**ube2d3 Ubiquitin conjugating enzyme E2 D3, Xenopus tropicalis [A0A6I8Q6P0]**

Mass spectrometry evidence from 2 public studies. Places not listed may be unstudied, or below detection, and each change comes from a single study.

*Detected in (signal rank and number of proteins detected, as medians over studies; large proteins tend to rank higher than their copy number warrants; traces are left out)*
  embryo — #580 of 1900 (1 study)
  toe tip — #1200 of 2300 (1 study)
  back skin — #1100 of 2100 (1 study)
  toe tip with claw — #1300 of 2100 (1 study)